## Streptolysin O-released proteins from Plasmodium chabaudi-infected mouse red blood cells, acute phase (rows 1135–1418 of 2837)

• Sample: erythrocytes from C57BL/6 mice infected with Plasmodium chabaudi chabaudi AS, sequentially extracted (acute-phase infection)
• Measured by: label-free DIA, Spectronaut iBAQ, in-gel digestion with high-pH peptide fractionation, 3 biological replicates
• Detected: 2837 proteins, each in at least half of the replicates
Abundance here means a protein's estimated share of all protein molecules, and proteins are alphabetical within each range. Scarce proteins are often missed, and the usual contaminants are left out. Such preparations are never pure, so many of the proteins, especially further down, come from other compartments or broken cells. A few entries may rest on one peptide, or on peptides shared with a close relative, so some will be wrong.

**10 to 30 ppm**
• Abcc5 – ATP-binding cassette sub-family C member 5 [Q9R1X5] from Mus musculus [usual location: basolateral cell membrane and Golgi]
• Ada – Adenosine deaminase [P03958] from Mus musculus [usual location: cell membrane and cell junction]
• Aldh18a1 – Delta-1-pyrroline-5-carboxylate synthase [Q9Z110] from Mus musculus [usual location: mitochondrion]
• Aldh3a2 – Aldehyde dehydrogenase family 3 member A2 [P47740] from Mus musculus [usual location: membrane and microsome membrane]
• Anxa11 – Annexin A11 [P97384] from Mus musculus [usual location: cytoplasm and melanosome]
• Anxa6 – Annexin A6 [P14824] from Mus musculus [usual location: cytoplasm and melanosome]
• Arih2 – E3 ubiquitin-protein ligase ARIH2 [Q9Z1K6] from Mus musculus [usual location: nucleus and cytoplasm]
• Arl2 – ADP-ribosylation factor-like protein 2 [Q9D0J4] from Mus musculus [usual location: mitochondrion and cytoplasm]
• Arl8a – ADP-ribosylation factor-like protein 8A [Q8VEH3] from Mus musculus [usual location: late endosome membrane and lysosome]
• Armt1 – Damage-control phosphatase ARMT1 [A6H630] from Mus musculus
• Arpc1b – Actin-related protein 2/3 complex subunit 1B [Q9WV32] from Mus musculus [usual location: cytoplasm and cytoskeleton]
• Art4 – Ecto-ADP-ribosyltransferase 4 [Q9CRA0] from Mus musculus [usual location: membrane and cell membrane]
• Aspscr1 – Tether containing UBX domain for GLUT4 [Q8VBT9] from Mus musculus [usual location: endomembrane system and endoplasmic reticulum]
• Atg4b – Cysteine protease ATG4B [Q8BGE6] from Mus musculus [usual location: cytoplasm and cytosol]
• Atxn3 – Ataxin-3 [Q9CVD2] from Mus musculus [usual location: nucleus and lysosome]
• Bag1 – BAG family molecular chaperone regulator 1 [Q60739] from Mus musculus [usual location: nucleus and cytoplasm]
• Bcl2l1 – Bcl-2-like protein 1 [Q64373] from Mus musculus [usual location: mitochondrion and nucleus]
• Bsdc1 – BSD domain-containing protein 1 [Q80Y55] from Mus musculus
• Bzw1 – eIF5-mimic protein 2 [Q9CQC6] from Mus musculus
• C3 – Complement C3 [P01027] from Mus musculus [usual location: secreted and cell surface]
• Cad – Multifunctional protein CAD [B2RQC6] from Mus musculus [usual location: cytoplasm and nucleus]
• Capn2 – Calpain-2 catalytic subunit [O08529] from Mus musculus [usual location: cytoplasm and cell membrane]
• Caprin1 – Caprin-1 [Q60865] from Mus musculus [usual location: cytoplasm and cytoplasmic ribonucleoprotein granule]
• Cdk6 – Cyclin-dependent kinase 6 [Q64261] from Mus musculus [usual location: cytoplasm and nucleus]
• Ces1c – Carboxylesterase 1C [P23953] from Mus musculus [usual location: endoplasmic reticulum]
• Ces2c – Acylcarnitine hydrolase [Q91WG0] from Mus musculus [usual location: microsome and endoplasmic reticulum]
• Chp1 – Calcineurin B homologous protein 1 [P61022] from Mus musculus [usual location: nucleus and cytoplasm]
• Ciapin1 – Anamorsin [Q8WTY4] from Mus musculus [usual location: cytoplasm and nucleus]
• Ckb – Creatine kinase B-type [Q04447] from Mus musculus [usual location: cytoplasm and cytosol]
• Clint1 – Clathrin interactor 1 [Q99KN9] from Mus musculus [usual location: cytoplasm and perinuclear region]
• Copz1 – Coatomer subunit zeta-1 [P61924] from Mus musculus [usual location: cytoplasm and Golgi]
• Cpne2 – Copine-2 [P59108] from Mus musculus [usual location: cytoplasm and nucleus]
• Cpne3 – Copine-3 [Q8BT60] from Mus musculus [usual location: nucleus and cytoplasm]
• Csk – Tyrosine-protein kinase CSK [P41241] from Mus musculus [usual location: cytoplasm and cell membrane]
• Cul2 – Cullin-2 [Q9D4H8] from Mus musculus [usual location: nucleus]
• Cul5 – Cullin-5 [Q9D5V5] from Mus musculus [usual location: nucleus]
• Cycs – Cytochrome c, somatic [P62897] from Mus musculus [usual location: mitochondrion]
• Dbnl – Drebrin-like protein [Q62418] from Mus musculus [usual location: cytoplasm and cytoskeleton]
• Ddx19a – ATP-dependent RNA helicase DDX19A [Q61655] from Mus musculus [usual location: cytoplasm and nucleus]
• Dld – Dihydrolipoyl dehydrogenase, mitochondrial [O08749] from Mus musculus [usual location: mitochondrion and nucleus]
• Dnaja4 – DnaJ homolog subfamily A member 4 [Q9JMC3] from Mus musculus [usual location: membrane]
• Dnajb2 – DnaJ homolog subfamily B member 2 [Q9QYI5] from Mus musculus [usual location: cytoplasm and nucleus]
• Drg1 – Developmentally-regulated GTP-binding protein 1 [P32233] from Mus musculus [usual location: nucleus and cytoplasm]
• Dsp – Desmoplakin [E9Q557] from Mus musculus [usual location: cell junction and desmosome]
• Eef1e1 – Eukaryotic translation elongation factor 1 epsilon-1 [Q9D1M4] from Mus musculus [usual location: cytoplasm and nucleus]
• Eif2b5 – Translation initiation factor eIF2B subunit epsilon [Q8CHW4] from Mus musculus [usual location: cytoplasm and cytosol]
• Eif3k – Eukaryotic translation initiation factor 3 subunit K [Q9DBZ5] from Mus musculus [usual location: nucleus and cytoplasm]
• Emilin1 – EMILIN-1 [Q99K41] from Mus musculus [usual location: secreted and extracellular space]
• Eml2 – Echinoderm microtubule-associated protein-like 2 [Q7TNG5] from Mus musculus [usual location: cytoplasm and cytoskeleton]
• Erp44 – Endoplasmic reticulum resident protein 44 [Q9D1Q6] from Mus musculus [usual location: endoplasmic reticulum]
• Fahd1 – Oxaloacetate tautomerase FAHD1, mitochondrial [Q8R0F8] from Mus musculus [usual location: mitochondrion and cytoplasm]
• Fdps – Farnesyl pyrophosphate synthase [Q920E5] from Mus musculus [usual location: cytoplasm]
• FEN1 – Flap endonuclease 1 [Q4XXP8] from Plasmodium chabaudi [usual location: nucleus and nucleolus]
• Fhl1 – Four and a half LIM domains protein 1 [P97447] from Mus musculus [usual location: cytoplasm and nucleus]
• Fkbp4 – Peptidyl-prolyl cis-trans isomerase FKBP4 [P30416] from Mus musculus [usual location: cytoplasm and cytosol]
• Fxr2 – RNA-binding protein FXR2 [Q9WVR4] from Mus musculus [usual location: cytoplasm and cytoplasmic ribonucleoprotein granule]
• Gatm – Glycine amidinotransferase, mitochondrial [Q9D964] from Mus musculus [usual location: mitochondrion]
• Gcn1 – Stalled ribosome sensor GCN1 [E9PVA8] from Mus musculus [usual location: cytoplasm]
• Ggct – Gamma-glutamylcyclotransferase [Q9D7X8] from Mus musculus
• Glrx5 – Glutaredoxin-related protein 5, mitochondrial [Q80Y14] from Mus musculus [usual location: mitochondrion]
• Gnb1 – Guanine nucleotide-binding protein G(I)/G(S)/G(T) subunit beta-1 [P62874] from Mus musculus
• Guk1 – Guanylate kinase [Q64520] from Mus musculus [usual location: photoreceptor inner segment and cytoplasm]
• Hace1 – E3 ubiquitin-protein ligase HACE1 [Q3U0D9] from Mus musculus [usual location: Golgi and cytoplasm]
• Hectd3 – E3 ubiquitin-protein ligase HECTD3 [Q3U487] from Mus musculus [usual location: cytoplasm and perinuclear region]
• Hnrnpa1 – Heterogeneous nuclear ribonucleoprotein A1 [P49312] from Mus musculus [usual location: nucleus and cytoplasm]
• Hpx – Hemopexin [Q91X72] from Mus musculus [usual location: secreted]
• Hspbp1 – Hsp70-binding protein 1 [Q99P31] from Mus musculus
• Idh2 – Isocitrate dehydrogenase [NADP], mitochondrial [P54071] from Mus musculus [usual location: mitochondrion]
• Idh3g – Isocitrate dehydrogenase [NAD] subunit gamma 1, mitochondrial [P70404] from Mus musculus [usual location: mitochondrion]
• Ifit1 – Antiviral innate immune response effector IFIT1 [Q64282] from Mus musculus [usual location: cytoplasm]
• Igbp1 – Immunoglobulin-binding protein 1 [Q61249] from Mus musculus [usual location: cytoplasm]
• Itpr1 – Inositol 1,4,5-trisphosphate-gated calcium channel ITPR1 [P11881] from Mus musculus [usual location: endoplasmic reticulum and cytoplasmic vesicle]
• Kcmf1 – E3 ubiquitin-protein ligase KCMF1 [Q80UY2] from Mus musculus [usual location: cytoplasm and late endosome]
• Kpna1 – Importin subunit alpha-5 [Q60960] from Mus musculus [usual location: cytoplasm and nucleus]
• Kpna4 – Importin subunit alpha-3 [O35343] from Mus musculus [usual location: cytoplasm and nucleus]
• Lamp1 – Lysosome-associated membrane glycoprotein 1 [P11438] from Mus musculus [usual location: lysosome and endosome membrane]
• Lgals3bp – Galectin-3-binding protein [Q07797] from Mus musculus [usual location: secreted and extracellular space]
• Lrpprc – Leucine-rich PPR motif-containing protein, mitochondrial [Q6PB66] from Mus musculus [usual location: mitochondrion and nucleus]
• Lrrc20 – Leucine-rich repeat-containing protein 20 [Q8CI70] from Mus musculus
• Ltf – Lactotransferrin [P08071] from Mus musculus [usual location: secreted and cytoplasmic granule]
• Lypla2 – Acyl-protein thioesterase 2 [Q9WTL7] from Mus musculus [usual location: cytoplasm]
• Man2c1 – Alpha-mannosidase 2C1 [Q91W89] from Mus musculus [usual location: cytoplasm]
• Manf – Mesencephalic astrocyte-derived neurotrophic factor [Q9CXI5] from Mus musculus [usual location: secreted and endoplasmic reticulum]
• Map2k1 – Dual specificity mitogen-activated protein kinase kinase 1 [P31938] from Mus musculus [usual location: cytoplasm and cytoskeleton]
• Mat2a – S-adenosylmethionine synthase isoform type-2 [Q3THS6] from Mus musculus
• Mat2b – Methionine adenosyltransferase 2 subunit beta [Q99LB6] from Mus musculus
• Mbnl1 – Muscleblind-like protein 1 [Q9JKP5] from Mus musculus [usual location: nucleus and cytoplasm]
• Mpi – Mannose-6-phosphate isomerase [Q924M7] from Mus musculus [usual location: cytoplasm]
• Mrps27 – Small ribosomal subunit protein mS27 [Q8BK72] from Mus musculus [usual location: cytoplasm and mitochondrion]
• Mrps34 – Small ribosomal subunit protein mS34 [Q9JIK9] from Mus musculus [usual location: mitochondrion]
• Mtif2 – Translation initiation factor IF-2, mitochondrial [Q91YJ5] from Mus musculus [usual location: mitochondrion]
• Myg1 – MYG1 exonuclease [Q9JK81] from Mus musculus [usual location: nucleus and nucleoplasm]
• Myl6 – Myosin light polypeptide 6 [Q60605] from Mus musculus
• Naa15 – N-alpha-acetyltransferase 15, NatA auxiliary subunit [Q80UM3] from Mus musculus [usual location: cytoplasm and nucleus]
• Ndufa12 – NADH dehydrogenase [ubiquinone] 1 alpha subcomplex subunit 12 [Q7TMF3] from Mus musculus [usual location: mitochondrion]
• Ndufs3 – NADH dehydrogenase [ubiquinone] iron-sulfur protein 3, mitochondrial [Q9DCT2] from Mus musculus [usual location: mitochondrion]
• Nfs1 – Cysteine desulfurase [Q9Z1J3] from Mus musculus [usual location: mitochondrion]
• Nploc4 – Nuclear protein localization protein 4 homolog [P60670] from Mus musculus [usual location: cytoplasm and cytosol]
• Nudc – Nuclear migration protein nudC [O35685] from Mus musculus [usual location: cytoplasm and cytoskeleton]
• Nudcd1 – NudC domain-containing protein 1 [Q6PIP5] from Mus musculus [usual location: cytoplasm and nucleus]
• Nudt9 – ADP-ribose pyrophosphatase, mitochondrial [Q8BVU5] from Mus musculus [usual location: mitochondrion]
• Ogt – UDP-N-acetylglucosamine--peptide N-acetylglucosaminyltransferase 110 kDa subunit [Q8CGY8] from Mus musculus [usual location: cytoplasm and nucleus]
• Pacs1 – Phosphofurin acidic cluster sorting protein 1 [Q8K212] from Mus musculus [usual location: Golgi]
• Pak2 – Serine/threonine-protein kinase PAK 2 [Q8CIN4] from Mus musculus [usual location: cytoplasm and nucleus]
• PCHAS_0111800 – nucleolar GTP-binding protein 1, putative from Plasmodium chabaudi
• PCHAS_0114000 – fam-a protein from Plasmodium chabaudi
• PCHAS_0114700 – fam-a protein from Plasmodium chabaudi
• PCHAS_0200200 – TatD-like deoxyribonuclease, putative from Plasmodium chabaudi
• PCHAS_0203600 – conserved Plasmodium protein, unknown function from Plasmodium chabaudi
• PCHAS_0318100 – replication factor C subunit 1, putative from Plasmodium chabaudi
• PCHAS_0402800 – DNA-directed RNA polymerases I, II, and III subunit RPABC2, putative from Plasmodium chabaudi
• PCHAS_0405000 – DNA-(apurinic or apyrimidinic site) lyase, putative from Plasmodium chabaudi
• PCHAS_0501800 – phosphomannomutase, putative from Plasmodium chabaudi
• PCHAS_0506200 – PHAX domain-containing protein, putative from Plasmodium chabaudi
• PCHAS_0517600 – bromodomain protein 1, putative from Plasmodium chabaudi
• PCHAS_0519500 – conserved Plasmodium protein, unknown function from Plasmodium chabaudi
• PCHAS_0519600 – conserved Plasmodium protein, unknown function from Plasmodium chabaudi
• PCHAS_0523100 – pre-mRNA-splicing helicase BRR2, putative from Plasmodium chabaudi
• PCHAS_0525000 – early transcribed membrane protein from Plasmodium chabaudi
• PCHAS_0600100 – fam-a protein from Plasmodium chabaudi
• PCHAS_0603400 – nuclear export mediator factor NEMF, putative from Plasmodium chabaudi
• PCHAS_0606400 – conserved protein, unknown function from Plasmodium chabaudi
• PCHAS_0609200 – protein phosphatase PPM11, putative from Plasmodium chabaudi
• PCHAS_0612800 – succinyl-CoA ligase, putative from Plasmodium chabaudi
• PCHAS_0614900 – DNA polymerase alpha catalytic subunit A, putative from Plasmodium chabaudi
• PCHAS_0615200 – conserved Plasmodium protein, unknown function from Plasmodium chabaudi
• PCHAS_0615700 – conserved protein, unknown function from Plasmodium chabaudi
• PCHAS_0619600 – apoptosis-inducing factor, putative from Plasmodium chabaudi
• PCHAS_0619900 – phosphoinositide-binding protein, putative from Plasmodium chabaudi
• PCHAS_0621700 – pre-mRNA-splicing factor CWC15, putative from Plasmodium chabaudi
• PCHAS_0625000 – lysophospholipase, putative from Plasmodium chabaudi
• PCHAS_0702100 – fam-a protein from Plasmodium chabaudi
• PCHAS_0723900 – ribosome assembly protein RRB1, putative from Plasmodium chabaudi
• PCHAS_0727500 – histone acetyltransferase, putative from Plasmodium chabaudi
• PCHAS_0729800 – RNA-binding protein NOB1, putative from Plasmodium chabaudi
• PCHAS_0801500 – erythrocyte membrane-associated antigen, putative from Plasmodium chabaudi
• PCHAS_0804400 – conserved Plasmodium protein, unknown function from Plasmodium chabaudi
• PCHAS_0807300 – DNA-directed RNA polymerase II subunit RPB1, putative from Plasmodium chabaudi
• PCHAS_0811200 – FHA domain protein, putative from Plasmodium chabaudi
• PCHAS_0813800 – SAP domain-containing protein, putative from Plasmodium chabaudi
• PCHAS_0834300 – calcyclin-binding protein, putative from Plasmodium chabaudi
• PCHAS_0836600 – cytoadherence linked asexual protein 9, putative from Plasmodium chabaudi
• PCHAS_0837300 – fam-a protein from Plasmodium chabaudi
• PCHAS_0904700 – polyadenylate-binding protein-interacting protein 1, putative from Plasmodium chabaudi
• PCHAS_0906200 – tetratricopeptide repeat protein, putative from Plasmodium chabaudi
• PCHAS_0907200 – vacuolar protein sorting-associated protein 35, putative from Plasmodium chabaudi
• PCHAS_0914600 – haloacid dehalogenase-like hydrolase, putative from Plasmodium chabaudi
• PCHAS_0916500 – tRNA nucleotidyltransferase, putative from Plasmodium chabaudi
• PCHAS_0917600 – exported protein 1, putative from Plasmodium chabaudi
• PCHAS_0919600 – golgi protein 2, putative from Plasmodium chabaudi
• PCHAS_0923000 – protein phosphatase, putative from Plasmodium chabaudi
• PCHAS_0924600 – bifunctional farnesyl/geranylgeranyl diphosphate synthase, putative from Plasmodium chabaudi
• PCHAS_0926100 – fam-d protein from Plasmodium chabaudi
• PCHAS_0926700 – fam-d protein from Plasmodium chabaudi
• PCHAS_0929600 – ubiquitin-like protein, putative from Plasmodium chabaudi
• PCHAS_0933900 – ubiquitin conjugation factor E4 B, putative from Plasmodium chabaudi
• PCHAS_0938300 – fam-a protein from Plasmodium chabaudi
• PCHAS_1011100 – methionine aminopeptidase 2, putative from Plasmodium chabaudi
• PCHAS_1012400 – histone-binding protein RBBP7, putative from Plasmodium chabaudi
• PCHAS_1016700 – transcription initiation TFIID-like, putative from Plasmodium chabaudi
• PCHAS_1022800 – 40S ribosomal protein S25, putative from Plasmodium chabaudi
• PCHAS_1023800 – myosin-specific chaperone UNC, putative from Plasmodium chabaudi
• PCHAS_1025800 – conserved protein, unknown function from Plasmodium chabaudi
• PCHAS_1101400 – conserved protein, unknown function from Plasmodium chabaudi
• PCHAS_1104500 – actin-like protein, putative from Plasmodium chabaudi
• PCHAS_1107000 – nuclear protein localization protein 4, putative from Plasmodium chabaudi
• PCHAS_1117100 – LMBR1 domain-containing protein, putative from Plasmodium chabaudi
• PCHAS_1118200 – acyl-CoA synthetase, putative from Plasmodium chabaudi
• PCHAS_1121500 – nuclear polyadenylated RNA-binding protein NAB2, putative from Plasmodium chabaudi
• PCHAS_1126200 – 6-pyruvoyltetrahydropterin synthase, putative from Plasmodium chabaudi
• PCHAS_1138700 – bifunctional polynucleotide phosphatase/kinase, putative from Plasmodium chabaudi
• PCHAS_1138900 – polyubiquitin binding protein, putative from Plasmodium chabaudi
• PCHAS_1144300 – conserved protein, unknown function from Plasmodium chabaudi
• PCHAS_1145000 – conserved protein, unknown function from Plasmodium chabaudi
• PCHAS_1211300 – rhoptry associated adhesin, putative from Plasmodium chabaudi
• PCHAS_1212300 – conserved Plasmodium protein, unknown function from Plasmodium chabaudi
• PCHAS_1214400 – methionine aminopeptidase 1b, putative from Plasmodium chabaudi
• PCHAS_1215400 – conserved Plasmodium protein, unknown function from Plasmodium chabaudi
• PCHAS_1217700 – peptidase, putative from Plasmodium chabaudi
• PCHAS_1222300 – cell division cycle ATPase, putative from Plasmodium chabaudi
• PCHAS_1236900 – ATP-dependent RNA helicase DDX1, putative from Plasmodium chabaudi
• PCHAS_1244900 – SNARE protein, putative from Plasmodium chabaudi
• PCHAS_1303000 – fam-a protein from Plasmodium chabaudi
• PCHAS_1303200 – fam-a protein from Plasmodium chabaudi
• PCHAS_1322500 – AP-1 complex subunit gamma, putative from Plasmodium chabaudi
• PCHAS_1325400 – aminodeoxychorismate lyase, putative from Plasmodium chabaudi
• PCHAS_1340700 – dihydroorotase, putative from Plasmodium chabaudi
• PCHAS_1350400 – RNA-binding protein, putative from Plasmodium chabaudi
• PCHAS_1353700 – MSP7-like protein from Plasmodium chabaudi
• PCHAS_1358100 – exosome complex component RRP42, putative from Plasmodium chabaudi
• PCHAS_1361500 – U4/U6 small nuclear ribonucleoprotein PRP4, putative from Plasmodium chabaudi
• PCHAS_1363300 – conserved Plasmodium protein, unknown function from Plasmodium chabaudi
• PCHAS_1400800 – haloacid dehalogenase-like hydrolase, putative from Plasmodium chabaudi
• PCHAS_1401700 – acyl-CoA synthetase, putative from Plasmodium chabaudi
• PCHAS_1407300 – U1 small nuclear ribonucleoprotein A, putative from Plasmodium chabaudi
• PCHAS_1411600 – alternative splicing regulator, putative from Plasmodium chabaudi
• PCHAS_1428500 – hydroxymethyldihydropterin pyrophosphokinase-dihydropteroate synthase, putative from Plasmodium chabaudi
• PCHAS_1431600 – W2 domain-containing protein, putative from Plasmodium chabaudi
• PCHAS_1443900 – DNA helicase 60, putative from Plasmodium chabaudi
• PCHAS_1455600 – acyl-CoA synthetase, putative from Plasmodium chabaudi
• PCHAS_1456000 – AP2 domain transcription factor, putative from Plasmodium chabaudi
• PCHAS_1459700 – N-alpha-acetyltransferase 15, NatA auxiliary subunit, putative from Plasmodium chabaudi
• PCHAS_1460600 – kinesin-13, putative from Plasmodium chabaudi
• Pde12 – 2',5'-phosphodiesterase 12 [Q3TIU4] from Mus musculus [usual location: mitochondrion]
• Pde5a – cGMP-specific 3',5'-cyclic phosphodiesterase [Q8CG03] from Mus musculus
• Pdhb – Pyruvate dehydrogenase E1 component subunit beta, mitochondrial [Q9D051] from Mus musculus [usual location: mitochondrion]
• Pdia4 – Protein disulfide-isomerase A4 [P08003] from Mus musculus [usual location: endoplasmic reticulum and melanosome]
• Pdlim1 – PDZ and LIM domain protein 1 [O70400] from Mus musculus [usual location: cytoplasm and cytoskeleton]
• Pdpr – Pyruvate dehydrogenase phosphatase regulatory subunit, mitochondrial [Q7TSQ8] from Mus musculus [usual location: mitochondrion]
• Pdxk – Pyridoxal kinase [Q8K183] from Mus musculus [usual location: cytoplasm and cytosol]
• Pef1 – Peflin [Q8BFY6] from Mus musculus [usual location: cytoplasm and endoplasmic reticulum]
• Pf4 – Platelet factor 4 [Q9Z126] from Mus musculus [usual location: secreted]
• Pfdn2 – Prefoldin subunit 2 [O70591] from Mus musculus [usual location: nucleus and cytoplasm]
• Pgam5 – Serine/threonine-protein phosphatase PGAM5, mitochondrial [Q8BX10] from Mus musculus [usual location: mitochondrion]
• Phf21b – PHD finger protein 21B [Q8C966] from Mus musculus
• Pitrm1 – Presequence protease, mitochondrial [Q8K411] from Mus musculus [usual location: mitochondrion]
• Ppil1 – Peptidyl-prolyl cis-trans isomerase-like 1 [Q9D0W5] from Mus musculus [usual location: nucleus]
• Ppp5c – Serine/threonine-protein phosphatase 5 [Q60676] from Mus musculus [usual location: nucleus and cytoplasm]
• Prdm16 – Histone-lysine N-methyltransferase PRDM16 [A2A935] from Mus musculus [usual location: nucleus and cytoplasm]
• Prdx4 – Peroxiredoxin-4 [O08807] from Mus musculus [usual location: cytoplasm and endoplasmic reticulum]
• Prkca – Protein kinase C alpha type [P20444] from Mus musculus [usual location: cytoplasm and cell membrane]
• Prorsd1 – Prolyl-tRNA synthetase associated domain-containing protein 1 [Q9D820] from Mus musculus
• Prune1 – Exopolyphosphatase PRUNE1 [Q8BIW1] from Mus musculus [usual location: cytoplasm and nucleus]
• Ptbp3 – Polypyrimidine tract-binding protein 3 [Q8BHD7] from Mus musculus
• Pycr2 – Pyrroline-5-carboxylate reductase 2 [Q922Q4] from Mus musculus [usual location: cytoplasm and mitochondrion]
• Pzp – Pregnancy zone protein [Q61838] from Mus musculus [usual location: secreted]
• Q9CX63 – Protein IL-40 from Mus musculus [usual location: secreted]
• Qtrt1 – Queuine tRNA-ribosyltransferase catalytic subunit 1 [Q9JMA2] from Mus musculus [usual location: cytoplasm and mitochondrion]
• Rab18 – Ras-related protein Rab-18 [P35293] from Mus musculus [usual location: endoplasmic reticulum and Golgi]
• Rab1b – Ras-related protein Rab-1B [Q9D1G1] from Mus musculus [usual location: cytoplasm and membrane]
• Rab43 – Ras-related protein Rab-43 [Q8CG50] from Mus musculus [usual location: cytoplasmic vesicle and phagosome]
• Rab8b – Ras-related protein Rab-8B [P61028] from Mus musculus [usual location: cell membrane and cytoplasmic vesicle]
• Rabggta – Geranylgeranyl transferase type-2 subunit alpha [Q9JHK4] from Mus musculus
• Rbks – Ribokinase [Q8R1Q9] from Mus musculus [usual location: cytoplasm and nucleus]
• Rnf114 – E3 ubiquitin-protein ligase RNF114 [Q9ET26] from Mus musculus [usual location: cytoplasm and nucleus]
• Rnpep – Aminopeptidase B [Q8VCT3] from Mus musculus [usual location: secreted]
• Rp2 – Protein XRP2 [Q9EPK2] from Mus musculus [usual location: cell membrane and cell projection]
• Rpl30 – Large ribosomal subunit protein eL30 [P62889] from Mus musculus [usual location: cytoplasm]
• Rps12 – Small ribosomal subunit protein eS12 [P63323] from Mus musculus [usual location: nucleus and nucleolus]
• Rps26 – Small ribosomal subunit protein eS26 [P62855] from Mus musculus [usual location: cytoplasm and cytosol]
• Septin2 – Septin-2 [P42208] from Mus musculus [usual location: cytoplasm and cytoskeleton]
• Septin7 – Septin-7 [O55131] from Mus musculus [usual location: cytoplasm and chromosome]
• Serpina3m – Serine protease inhibitor A3M [Q03734] from Mus musculus [usual location: secreted]
• Serpinc1 – Antithrombin-III [P32261] from Mus musculus [usual location: secreted and extracellular space]
• Serpine2 – Glia-derived nexin [Q07235] from Mus musculus [usual location: secreted and extracellular space]
• Sgta – Small glutamine-rich tetratricopeptide repeat-containing protein alpha [Q8BJU0] from Mus musculus [usual location: cytoplasm and nucleus]
• Slc3a2 – Amino acid transporter heavy chain SLC3A2 [P10852] from Mus musculus [usual location: apical cell membrane and cell membrane]
• Smc2 – Structural maintenance of chromosomes protein 2 [Q8CG48] from Mus musculus [usual location: nucleus and cytoplasm]
• Snx1 – Sorting nexin-1 [Q9WV80] from Mus musculus [usual location: endosome membrane and Golgi]
• Snx3 – Sorting nexin-3 [O70492] from Mus musculus [usual location: early endosome and cytoplasmic vesicle]
• Spryd4 – SPRY domain-containing protein 4 [Q91WK1] from Mus musculus
• Stat1 – Signal transducer and activator of transcription 1 [P42225] from Mus musculus [usual location: cytoplasm and nucleus]
• Stk24 – Serine/threonine-protein kinase 24 [Q99KH8] from Mus musculus [usual location: cytoplasm and nucleus]
• Stmn1 – Stathmin [P54227] from Mus musculus [usual location: cytoplasm and cytoskeleton]
• Strap – Serine-threonine kinase receptor-associated protein [Q9Z1Z2] from Mus musculus [usual location: cytoplasm and nucleus]
• Stx12 – Syntaxin-12 [Q9ER00] from Mus musculus [usual location: endosome membrane and Golgi]
• Stxbp2 – Syntaxin-binding protein 2 [Q64324] from Mus musculus
• Tango2 – Transport and Golgi organization 2 homolog [P54797] from Mus musculus [usual location: cytoplasm and mitochondrion]
• Tbcb – Tubulin-folding cofactor B [Q9D1E6] from Mus musculus [usual location: cytoplasm and cytoskeleton]
• Thg1l – Probable tRNA(His) guanylyltransferase [Q9CY52] from Mus musculus [usual location: cytoplasm and mitochondrion]
• Tifa – TRAF-interacting protein with FHA domain-containing protein A [Q793I8] from Mus musculus [usual location: cytoplasm]
• Timp3 – Metalloproteinase inhibitor 3 [P39876] from Mus musculus [usual location: secreted and extracellular space]
• Tnpo1 – Transportin-1 [Q8BFY9] from Mus musculus [usual location: cytoplasm and nucleus]
• Trim21 – E3 ubiquitin-protein ligase TRIM21 [Q62191] from Mus musculus [usual location: cytoplasm and cytoplasmic vesicle]
• Tsnax – Translin-associated protein X [Q9QZE7] from Mus musculus [usual location: cytoplasm and perinuclear region]
• Tubb6 – Tubulin beta-6 chain [Q922F4] from Mus musculus [usual location: cytoplasm and cytoskeleton]
• Uba3 – NEDD8-activating enzyme E1 catalytic subunit [Q8C878] from Mus musculus
• Uba5 – Ubiquitin-like modifier-activating enzyme 5 [Q8VE47] from Mus musculus [usual location: cytoplasm and nucleus]
• Ube2i – SUMO-conjugating enzyme UBC9 [P63280] from Mus musculus [usual location: nucleus and cytoplasm]
• Ubr4 – E3 ubiquitin-protein ligase UBR4 [A2AN08] from Mus musculus [usual location: cytoplasm and cytoskeleton]
• Ubxn1 – UBX domain-containing protein 1 [Q922Y1] from Mus musculus [usual location: cytoplasm]
• Ugp2 – UTP--glucose-1-phosphate uridylyltransferase [Q91ZJ5] from Mus musculus [usual location: cytoplasm]
• Uqcrfs1 – Cytochrome b-c1 complex subunit Rieske, mitochondrial [Q9CR68] from Mus musculus [usual location: mitochondrion]
• Uso1 – General vesicular transport factor p115 [Q9Z1Z0] from Mus musculus [usual location: cytoplasm and cytosol]
• Usp25 – Ubiquitin carboxyl-terminal hydrolase 25 [P57080] from Mus musculus [usual location: cytoplasm and nucleus]
• Vac14 – Protein VAC14 homolog [Q80WQ2] from Mus musculus [usual location: endosome membrane and microsome membrane]
• Vps25 – Vacuolar protein-sorting-associated protein 25 [Q9CQ80] from Mus musculus [usual location: cytoplasm and endosome membrane]
• Vps26b – Vacuolar protein sorting-associated protein 26B [Q8C0E2] from Mus musculus [usual location: cytoplasm and membrane]
• Vps29 – Vacuolar protein sorting-associated protein 29 [Q9QZ88] from Mus musculus [usual location: cytoplasm and membrane]
• Vwf – von Willebrand factor [Q8CIZ8] from Mus musculus [usual location: secreted and extracellular space]
• Wdr26 – WD repeat-containing protein 26 [Q8C6G8] from Mus musculus [usual location: cytoplasm and nucleus]
• Wdr44 – WD repeat-containing protein 44 [Q6NVE8] from Mus musculus [usual location: cytoplasm and cytosol]
• Xpo5 – Exportin-5 [Q924C1] from Mus musculus [usual location: nucleus and cytoplasm]
• Zyx – Zyxin [Q62523] from Mus musculus [usual location: cytoplasm and cytoskeleton]